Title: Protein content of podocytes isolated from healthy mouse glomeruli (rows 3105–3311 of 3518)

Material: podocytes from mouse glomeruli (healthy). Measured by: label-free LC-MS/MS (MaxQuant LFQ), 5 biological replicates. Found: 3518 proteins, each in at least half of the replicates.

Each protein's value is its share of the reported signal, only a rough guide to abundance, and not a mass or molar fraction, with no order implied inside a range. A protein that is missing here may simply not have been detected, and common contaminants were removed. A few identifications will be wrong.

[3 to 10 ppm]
- Abca5
- Abcb10
- Abi2
- Adcy6
- Agap1
- Akr1b8
- Aldh1a1
- Alg14
- Ankrd28
- Antxr2
- Appl2
- Arfgef1
- Arhgdib
- Arl2
- Armc8
- Arxes2/Arxes1
- Atp11b
- Atp5pf
- Atp6v1f
- Atxn2l
- Bag1
- Bnip2
- Casp8
- Ccdc91
- Ccn2
- Cdc40
- Chchd2
- Chd1
- Chmp1a
- Cmss1
- Cnnm3
- Col4a2
- Commd1
- Commd10
- Cpox
- Ctdspl
- Dcdc2
- Dctn6
- Dcun1d1
- Denr
- Dhx16
- Dhx38
- Dimt1
- Dis3l2
- Dmap1
- Dnajb12
- Dtd2
- Echdc1
- Efemp1
- Eif2b3
- Eif2b4
- Engase
- Entpd5
- Epha2
- Exoc6
- Fabp3
- Fadd
- Faf1
- Fam50a
- Fam91a1
- Far1
- Fat1
- Fbxo2
- Fdps
- Gatd1
- Gfer
- Gnl1
- Golm1
- Golm2
- Grpel1
- Gtf2f1
- Gtf3c5
- H2aj/H2ac25/H2ac12/…
- Hbs1l
- Hdac3
- Heatr1
- Hebp1
- Ifi35
- Ighg2b
- Ilkap
- Inpp5b
- Ints2
- Iws1
- Kiaa0319l
- Krt18
- Ksr1
- Lad1
- Leo1
- Lig3
- Lipa
- Lrrc8a
- Luc7l
- Mak16
- Man2a2
- Map2k6
- Map4k2
- Map4k3
- Mapk9
- Mff
- Mib1
- Mlycd
- Mpv17
- Mrps31
- Mrps35
- Mrps7
- Mrrf
- Mtfr1l
- Mthfd1l
- Mtm1
- Mtpn
- Mxra7
- Myom2
- Naa25
- Ncald
- Ngly1
- Nhlrc3
- Nol9
- Npc1
- Nudcd1
- Ocrl
- Ogfod3
- Oxsm
- Pank4
- Papola
- Phax
- Pin4
- Pisd
- Pitpnm2
- Plxna1
- Ppp1r11
- Ppp5c
- Prkd2
- Prkg1
- Prorsd1
- Psen1
- Psmb10
- Ptgs1
- Pwp2
- Rab24
- Rab43
- Rapgef2
- Raver1
- Rbm19
- Rbsn
- Rcor1
- Rdh13
- Relch
- Reps1
- Rfc3
- Rin3
- Rit1
- Rmc1
- Rmnd1
- Rnf31
- Rp2
- Rtf1
- Sco1
- Scyl1
- Selenoo
- Septin10
- Septin5
- Sf3b5
- Shoc2
- Sipa1l2
- Skic2
- Slc25a32
- Slc5a3
- Snx33
- Spag7
- Spats2l
- Spin1
- Spns1
- Spryd7
- Srpk2
- Srsf11
- Stn1
- Syne3
- Taco1
- Tbc1d22a
- Tbl1xr1
- Tbl3
- Tes
- Tex10
- Tgfbrap1
- Tm7sf2
- Tmem167a
- Tmppe
- Tor1aip2
- Tram1
- Trmt1l
- Tst
- Ublcp1
- Ubxn6
- Upf2
- Vamp7
- Vezf1
- Virma
- Vps50
- Vps8
- Vtn
- Wdr12
- Wdr44
- Wtap
- Ythdf1
- Zc3h4
- Zfp37
- Zzef1